## TG 18:1_20:2_22:4

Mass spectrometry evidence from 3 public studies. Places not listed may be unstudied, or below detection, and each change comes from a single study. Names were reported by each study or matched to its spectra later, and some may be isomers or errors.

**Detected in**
* bone (Homo sapiens); 1 study
* U2OS cells (Homo sapiens); 1 study
* testis (Mus musculus); 1 study

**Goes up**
* human U2OS osteosarcoma cells expressing Dmr-PERK; dimerizer (8 h) vs untreated: 2.1-fold (n=3)
* human U2OS osteosarcoma cells expressing Dmr-PERK; dimerizer (24 h) vs untreated: 3-fold (n=3)